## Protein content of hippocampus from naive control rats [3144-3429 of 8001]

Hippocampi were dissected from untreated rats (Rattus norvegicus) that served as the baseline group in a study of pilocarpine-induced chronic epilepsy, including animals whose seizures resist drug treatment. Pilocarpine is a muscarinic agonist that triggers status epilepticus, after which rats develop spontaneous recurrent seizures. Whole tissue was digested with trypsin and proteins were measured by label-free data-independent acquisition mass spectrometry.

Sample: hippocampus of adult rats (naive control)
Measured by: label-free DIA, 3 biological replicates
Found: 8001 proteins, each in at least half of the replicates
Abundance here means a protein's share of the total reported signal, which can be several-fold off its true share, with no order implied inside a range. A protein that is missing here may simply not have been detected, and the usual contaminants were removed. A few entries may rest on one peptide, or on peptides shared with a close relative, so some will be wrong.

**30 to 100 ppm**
symbol,accession,protein
Abca2,Q9ESR9,ATP-binding cassette sub-family A member 2
Acap2,Q5FVC7,"Arf-GAP with coiled-coil, ANK repeat and PH domain-containing protein 2"
Acin1,A0A8I5Y5F2,Apoptotic chromatin condensation inducer 1
Acot8,Q8VHK0,Acyl-coenzyme A thioesterase 8
Acox1,P07872,Peroxisomal acyl-coenzyme A oxidase 1
Adam10,Q10743,Disintegrin and metalloproteinase domain-containing protein 10
Adcy5,Q04400,Adenylate cyclase type 5
Adgrb1,C0HL12,Adhesion G protein-coupled receptor B1
Ago2,Q9QZ81,Protein argonaute-2
Akap1,O88884,"A-kinase anchor protein 1, mitochondrial"
Akt3,Q63484,RAC-gamma serine/threonine-protein kinase
Alad,P06214,Delta-aminolevulinic acid dehydratase
Ankrd34a,Q5BJT1,Ankyrin repeat domain-containing protein 34A
Ankrd63,A0A8I6AAG2,Ankyrin repeat domain 63
Ap3m1,P53676,AP-3 complex subunit mu-1
Apba2,O35431,Amyloid-beta A4 precursor protein-binding family A member 2
Arfgef3,A0A8I5ZMK5,ARFGEF family member 3
Arhgap21,A0A8I5ZNY8,Rho GTPase activating protein 21
Arhgap25,A6IB08,Similar to Rho-GTPase-activating protein 25 (Predicted)
Arhgap39,A0A8I5Y0P2,Rho GTPase-activating protein 39
Asmtl,A0A8I5ZM76,Acetylserotonin O-methyltransferase-like
Atg9a,Q5FWU3,Autophagy-related protein 9A
Atpaf1,A6JZ48,"ATP synthase mitochondrial F1 complex assembly factor 1 (Predicted), isoform CRA_a"
Atrn,Q99J86,Attractin
B3gat3,A0A8I6AFX5,"Beta-1,3-glucuronyltransferase 3"
Bcl2l1,P53563,Bcl-2-like protein 1
Bclaf1,A0A8I5Y6Z0,Mitochondrial fission regulator 2
Bcr,F1LXF1,Breakpoint cluster region protein
Birc6,A0A0G2JZ53,Dual E2 ubiquitin-conjugating enzyme/E3 ubiquitin-protein ligase BIRC6
Bnip1,Q8VHI8,Vesicle transport protein SEC20
Bsdc1,A0A8I6AS17,BSD domain containing 1
Btf3,A6I541,Transcription factor BTF3
C1ql3,A6JM35,RCG55734
Car7,A0A8I6AD38,Carbonic anhydrase
Cc2d1a,Q66HA5,Coiled-coil and C2 domain-containing protein 1A
Ccar1,A0A8I6A183,Cell division cycle and apoptosis regulator protein 1
Ccdc124,A6K9Y9,Uncharacterized protein RGD1310931_predicted
Ccdc127,Q6PEB9,Coiled-coil domain-containing protein 127
Ccdc136,A0A8I5ZKP3,Coiled-coil domain containing 136
Ccdc28b,A0A0G2K7D0,Coiled coil domain containing 28B
Ccdc93,Q5BJT7,Coiled-coil domain-containing protein 93
Cdh6,P55280,Cadherin-6
Cert1,A6I509,Ceramide transfer protein
Chid1,A0JPQ9,Chitinase domain-containing protein 1
Chp1,P61023,Calcineurin B homologous protein 1
Clcc1,Q9WU61,Chloride channel CLIC-like protein 1
Clptm1,A6J8Q9,CLPTM1 regulator of GABA type A receptor forward trafficking
Clvs2,A6JUQ6,Clavesin-2
Cnnm2,Q5U2P1,Metal transporter CNNM2
Cntn4,Q62845,Contactin-4
Cog2,A6KJ08,Conserved oligomeric Golgi complex subunit 2
Commd5,A6HSE1,COMM domain-containing protein 5
Comtd1,A6KKT5,"Catechol-O-methyltransferase domain containing 1 (Predicted), isoform CRA_a"
Cpne4,A0A8I5ZPL3,Copine-4
Cpt1a,P32198,"Carnitine O-palmitoyltransferase 1, liver isoform"
Crtc1,Q157S1,CREB-regulated transcription coactivator 1
Csad,Q64611,Cysteine sulfinic acid decarboxylase
Csnk1e,Q9JJ76,non-specific serine/threonine protein kinase
Cstf3,A6HNU3,
Cstpp1,Q5M9F0,Centriolar satellite-associated tubulin polyglutamylase complex regulator 1
Cul4b,A6JMK5,Cullin-4B
Cyp51a1,Q64654,Lanosterol 14-alpha demethylase
Ddi2,A0A8I5Y0Y2,DNA damage inducible 1 homolog 2
Dek,Q6AXS3,Protein DEK
Dhtkd1,Q4KLP0,2-oxoadipate dehydrogenase complex component E1
Dhx30,Q5BJS0,ATP-dependent RNA helicase DHX30
Dis3l2,A0A0G2K6W6,DIS3-like exonuclease 2
Disp2_predicted,A6HPD0,Protein dispatched homolog 2
Dmd,P11530,Dystrophin
Dnajc13,A0A8I6AFJ7,DnaJ heat shock protein family (Hsp40) member C13
Dnajc8,Q642C0,DnaJ homolog subfamily C member 8
Doc2a,P70611,Double C2-like domain-containing protein alpha
Dock9,A0A8I6AN54,Dedicator of cytokinesis 9
Eef1e1,A0A8I6AE61,Eukaryotic translation elongation factor 1 epsilon-1
Ei24,Q4KM77,Etoposide-induced protein 2.4 homolog
Eif3h,Q6P9U8,Eukaryotic translation initiation factor 3 subunit H
Eif6,Q3KRD8,Eukaryotic translation initiation factor 6
Emc4,A6HP48,ER membrane protein complex subunit 4
Eml1,Q4V8C3,Echinoderm microtubule-associated protein-like 1
Eml4,A0A0G2K2Z0,Echinoderm microtubule-associated protein-like 4
Epm2a,Q91XQ2,Laforin
F3,P42533,Tissue factor
F8a1,M0RDU0,40-kDa huntingtin-associated protein
Faf1,Q924K2,FAS-associated factor 1
Fam114a2,A0A8I6APK7,"Family with sequence similarity 114, member A2"
Fam120b,A0A0G2K8J8,Constitutive coactivator of peroxisome proliferator-activated receptor gamma
Fam169a,A0A8I6G2A6,"Family with sequence similarity 169, member A"
Fam185a,A0A8I6AHV7,"Family with sequence similarity 185, member A"
Fam3c,Q810F4,Protein FAM3C
Fibp,A0A8J8Y8E0,FGF1 intracellular binding protein
Fmnl2,A0A8I6AKV5,Formin-like 2
Fnbp1,Q8R511,Formin-binding protein 1
Fndc3a,A0A8I5ZVT2,Fibronectin type-III domain-containing protein 3A
Fv1,F1LMA5,Friend virus susceptibility 1
Fxr2,B1H2A6,Fxr2 protein
Gabra3,P20236,Gamma-aminobutyric acid receptor subunit alpha-3
Gamt,P10868,Guanidinoacetate N-methyltransferase
Gapdh-ps17,D3ZME3,glyceraldehyde-3-phosphate dehydrogenase (phosphorylating)
Gbf1,F1M8X9,Golgi brefeldin A resistant guanine nucleotide exchange factor 1
Gclm,P48508,Glutamate--cysteine ligase regulatory subunit
Gmppb,A6I329,Mannose-1-phosphate guanylyltransferase catalytic subunit beta
Habp4,A1L1K8,Intracellular hyaluronan-binding protein 4
Hbs1l,Q6AXM7,HBS1-like protein
Hdac2,A0A8I6AP99,Histone deacetylase 2
Hddc2,A6JUR8,5'-deoxynucleotidase HDDC2
Herc4,Q5PQN1,Probable E3 ubiquitin-protein ligase HERC4
Hexa,Q641X3,Beta-hexosaminidase subunit alpha
Homer2,O88801,Homer protein homolog 2
Hpx,P20059,Hemopexin
Hsdl2,Q4V8F9,Hydroxysteroid dehydrogenase-like protein 2
Hspa13,O35162,Heat shock 70 kDa protein 13
Hspbp1,Q6IMX7,Hsp70-binding protein 1
Htra4,D3ZKF5,Serine protease HTR4
Hypk,A6HPP9,Huntingtin-interacting protein K
Igbp1,O08836,Immunoglobulin-binding protein 1
Igdcc4,A0A8I6ASC6,Immunoglobulin superfamily DCC subclass member 4
Igfbp7,A6JCU7,Insulin-like growth factor-binding protein 7
Impdh2,E9PU28,Inosine-5'-monophosphate dehydrogenase 2
Ipo4,A6KH24,"Importin 4 (Predicted), isoform CRA_b"
Iqgap1,A6JCC7,Ras GTPase-activating-like protein IQGAP1
Itgb6,Q6AYF4,Integrin beta-6
Jam2,A0A8I6AEF6,
Jcad,A6K9F8,"RCG45278, isoform CRA_a"
Katnal1,Q5XIK7,Katanin p60 ATPase-containing subunit A-like 1
Kcnc1,P25122,Voltage-gated potassium channel KCNC1
Kcnd3,Q62897,A-type voltage-gated potassium channel KCND3
Kcnq2,A0A8I6AIP3,Potassium voltage-gated channel subfamily Q member 2
Kif16b,A0A0G2K6V6,Kinesin family member 16B
Kif3a,F1LQZ3,Kinesin-like protein
Kifap3,A0A0G2K0P1,Kinesin-associated protein 3
Klhl22,D3ZZC3,Kelch-like protein 22
Lamb2,P15800,Laminin subunit beta-2
Lgi3,A6HTL0,"Leucine-rich repeat LGI family, member 3 (Predicted), isoform CRA_b"
Limd2,Q4KM31,LIM domain-containing protein 2
Lrrc4c,A6HNL6,"Leucine rich repeat containing 4C (Predicted), isoform CRA_a"
Lrrc8a,Q4V8I7,Volume-regulated anion channel subunit LRRC8A
Lrrtm2,D4A7P2,Leucine-rich repeat transmembrane neuronal protein 2
Magee1,A1A5P9,Melanoma-associated antigen E1
Map2k2,P36506,Dual specificity mitogen-activated protein kinase kinase 2
Map7d1,A0A8I5ZM56,MAP7 domain-containing protein 1
Map7d2,D4A4L4,MAP7 domain-containing protein 2
Mark3,Q8VHF0,MAP/microtubule affinity-regulating kinase 3
Mark4,A0A8I6A623,non-specific serine/threonine protein kinase
Mbnl2,F2Z3T4,Muscleblind-like protein 2
Mcat,D3ZPF2,Malonyl-CoA-acyl carrier protein transacylase
Mcmbp,B1H268,Mini-chromosome maintenance complex-binding protein
Mical3,A0A8I5Y064,F-actin monooxygenase
Mob2,A0A8I6ABE4,MOB kinase activator 2
Mon2,D3ZKH2,
Mrpl10,P0C2C4,Large ribosomal subunit protein uL10m
Mrps10,Q7TQ82,Small ribosomal subunit protein uS10m
Mtmr12,Q5FVM6,Myotubularin-related protein 12
Mtss2,D4A3S6,MTSS I-BAR domain containing 2
Myo1c,Q63355,Unconventional myosin-Ic
Myrip,Q7TNY7,Rab effector MyRIP
Nav1,D4A5I4,Neuron navigator 1
Ncoa5,A6JXD4,Nuclear receptor coactivator 5
ND2,Q06QE9,NADH-ubiquinone oxidoreductase chain 2
Ndel1,Q78PB6,Nuclear distribution protein nudE-like 1
Ndufaf1,A6HPG9,"Complex I intermediate-associated protein 30, mitochondrial"
Ndufaf2,A0A0G2JZF6,NADH:ubiquinone oxidoreductase complex assembly factor 2
Niban2,B4F7E8,Protein Niban 2
Nlgn1,Q62765,Neuroligin-1
Nlrx1,Q5FVQ8,NLR family member X1
Nol3,Q62881,Nucleolar protein 3
Nop2,D4ACW1,Nucleolar protein 1
Nop56,F7FCF9,Nucleolar protein 56
Nos1,P29476,Nitric oxide synthase 1
Npl,Q66H59,N-acetylneuraminate lyase
Nudcd1,A0A8I6AGF4,NudC domain-containing protein 1
Nudt16,B2RYV2,U8 snoRNA-decapping enzyme
Ormdl3,Q6QI25,ORM1-like protein 3
P33monox,Q5U2R6,Putative monooxygenase p33MONOX
Pald1,A6K3Z5,Paladin
Pam,P14925,Peptidylglycine alpha-amidating monooxygenase
Pank4,Q923S8,4'-phosphopantetheine phosphatase
Pcdh10,A0A8I6GLZ0,Protocadherin 10
Pcif1,A0A8I5Y7T8,mRNA (2'-O-methyladenosine-N(6)-)-methyltransferase
Pcnp,Q7TP40,PEST proteolytic signal-containing nuclear protein
Pcyt1a,P19836,Choline-phosphate cytidylyltransferase A
Pfkfb2,Q9JJH5,"6-phosphofructo-2-kinase/fructose-2,6-bisphosphatase 2"
Pigs,Q5XI31,GPI-anchor transamidase component PIGS
Pitpnm3,M0RDK4,Membrane-associated phosphatidylinositol transfer protein 3
Plcg1,P10686,"1-phosphatidylinositol 4,5-bisphosphate phosphodiesterase gamma-1"
Plekhh3,Q3B7L1,Pleckstrin homology domain-containing family H member 3
Plxna2,D3ZWP6,Plexin-A2
Pnkd,D3ZXB0,PNKD metallo-beta-lactamase domain containing
Polr2h,A6JS83,"DNA-directed RNA polymerases I, II, and III subunit RPABC3"
Ppcs,A6JZP0,Phosphopantothenate--cysteine ligase
Ppp2r2d,P56932,Serine/threonine-protein phosphatase 2A 55 kDa regulatory subunit B delta isoform
Prelp,Q9EQP5,Prolargin
Prex2,A0A8I6ATE3,"Phosphatidylinositol-3,4,5-trisphosphate-dependent Rac exchange factor 2"
Prkag2,A0A140UHX4,Protein kinase AMP-activated non-catalytic subunit gamma 2
Prp4k,Q5RKH1,Serine/threonine-protein kinase PRP4 homolog
Ptbp1,Q00438,Polypyrimidine tract-binding protein 1
Ptcd3,A0A8I6ANU2,Small ribosomal subunit protein mS39
Ptpmt1,P0C089,Phosphatidylglycerophosphatase and protein-tyrosine phosphatase 1
Ptpn23,O88902,Tyrosine-protein phosphatase non-receptor type 23
Ptprj,A0A0G2JXZ9,protein-tyrosine-phosphatase
Rab33a,A6JMQ7,small monomeric GTPase
Raf1,P11345,RAF proto-oncogene serine/threonine-protein kinase
Ranbp3,A0A8I5ZVI9,Ran-binding protein 3
Rap2c,A6JMT3,Ras-related protein Rap-2
Rasa1,P50904,Ras GTPase-activating protein 1
Rasip1,A0A8L2QHS0,Ras-interacting protein 1
Rbm15,A6HUT8,RNA-binding protein 15
Rcan1,A6JLJ9,Calcipressin-1
Rcc2,F1LVV4,Protein RCC2
rCG_33054,A6HHV2,"RCG33054, isoform CRA_d"
rCG_48356,A6I0P9,Tight junction protein 2
Rcor2,A0A8L2UQT1,REST corepressor 2
RGD1307374_predicted,A6J2K6,Regulation of nuclear pre-mRNA domain-containing protein 1A
Rit2,Q5BJQ5,GTP-binding protein Rit2
Rmnd1,A6KIL2,RCG41110
Rnmt,Q5U2U7,mRNA cap guanine-N(7) methyltransferase
RragB,Q63487,Ras-related GTP-binding protein B
Rragc,Q0D2L6,Ras-related GTP-binding protein
Rtn4r,Q99M75,Reticulon-4 receptor
Rundc3a,F1LRZ9,RUN domain-containing protein 3A
Rxrb,P49743,Retinoic acid receptor RXR-beta
S100a11,Q6B345,Protein S100-A11
S100a6,P05964,Protein S100-A6
Scfd1,Q62991,Sec1 family domain-containing protein 1
Scn1a,P04774,Sodium channel protein type 1 subunit alpha
Scrg1,Q9Z0K6,Scrapie-responsive protein 1
Sdsl,A0A6N3IN21,Serine dehydratase-like
Sec11a,P42667,Signal peptidase complex catalytic subunit SEC11A
Sema7a,A6J4Y5,Semaphorin-7A
Sephs1,A6JLZ9,"Selenide, water dikinase 1"
Serinc1,Q7TNK0,Serine incorporator 1
Serpinb6a,A0A8I6ABJ3,Serpin B6
Sf3a3,A6IS49,
Slc20a1,Q9JJP0,Sodium-dependent phosphate transporter 1
Slc25a51,Q52KK3,Mitochondrial nicotinamide adenine dinucleotide transporter SLC25A51
Slc39a6,Q4V887,Zinc transporter ZIP6
Smarcd1,A6KCH0,"SWI/SNF related, matrix associated, actin dependent regulator of chromatin, subfamily d, member 1 (Predicted)"
Smim18,M0R8L5,Small integral membrane protein 18
Snx17,Q6AYS6,Sorting nexin-17
Son,F1MAQ7,Protein SON
Spcs3,D3ZF12,Signal peptidase complex subunit 3
Speg,Q63638,Striated muscle-specific serine/threonine-protein kinase
Spryd4,Q4FZT8,SPRY domain-containing protein 4
Srp68,A0A8I6G2B2,Signal recognition particle subunit SRP68
Ssrp1,Q04931,FACT complex subunit SSRP1
Stambp,Q8R424,STAM-binding protein
Stard3nl,A0A0G2JT75,STARD3 N-terminal like
Stk32c,A6HXA9,Serine/threonine-protein kinase 32C
Stmn2,P21818,Stathmin-2
Synpo2,D4A702,Synaptopodin-2
Synrg,Q9JKC9,Synergin gamma
Syt17,Q62807,Synaptotagmin-17
Tbcc,B2GUZ7,Tubulin folding cofactor C
Tcerg1,A0A8I6AM46,Transcription elongation regulator 1
Tdrkh,A6K2Q7,Tudor and KH domain-containing protein
Terf2ip,Q5EAN7,Telomeric repeat-binding factor 2-interacting protein 1
Tfb1m,Q811P6,"Dimethyladenosine transferase 1, mitochondrial"
Thsd7a,F1MA97,Thrombospondin type-1 domain-containing protein 7A
Thumpd1,Q5M943,THUMP domain-containing protein 1
Tiam2,D3ZMS5,TIAM Rac1 associated GEF 2
Timm17b,A0A8J8XD91,Translocase of inner mitochondrial membrane 17b
Tmed7,D3ZTX0,Transmembrane emp24 domain-containing protein 7
Tmeff1,Q9QYV1,Tomoregulin-1
Tmem132b,A0A0G2K3D9,Transmembrane protein 132B
Tmem14c,B0BNJ9,Transmembrane protein 14C
Tmem9b,A6I7Y9,"TMEM9 domain family, member B (Predicted), isoform CRA_b"
Tnks1bp1,D3ZF26,Tankyrase 1 binding protein 1
Tnpo3,A6IEE3,Transportin-3
Trappc10,F1MAQ4,Trafficking protein particle complex subunit 10
Trappc13,Q5M887,Trafficking protein particle complex subunit 13
Trappc14,A0A0G2KAX2,Trafficking protein particle complex subunit 14
Tsc2,P49816,Tuberin
Ttl,Q9QXJ0,Tubulin--tyrosine ligase
Ttpal,A6JX39,Similar to 3110080A02Rik protein (Predicted)
Usp32,A0A8I6A5X2,Ubiquitin carboxyl-terminal hydrolase 32
Uvrag,A6I6F4,"Similar to UV radiation resistance associated, isoform CRA_d"
Vav3,A0A8I5ZPB5,Vav guanine nucleotide exchange factor 3
Vipas39,Q5PQN6,Spermatogenesis-defective protein 39 homolog
Vps16,A0A8I6GL61,Vacuolar protein sorting-associated protein 16 homolog
Vps39,A0A8I6A3C4,VPS39 subunit of HOPS complex
Vps41,A0A8I5ZWM9,Vacuolar protein sorting-associated protein 41 homolog
Vps4b,A0A8I6GH80,vesicle-fusing ATPase
Wars2,A0A8I6ANK9,tryptophan--tRNA ligase
Wdr82,A0A8I6AN51,WD repeat domain 82
Yes1,F1LM93,Tyrosine-protein kinase Yes
Zer1,A0A8I5ZMI1,Protein zer-1 homolog
Zzef1,D3ZG78,Zinc finger ZZ-type and EF-hand domain containing 1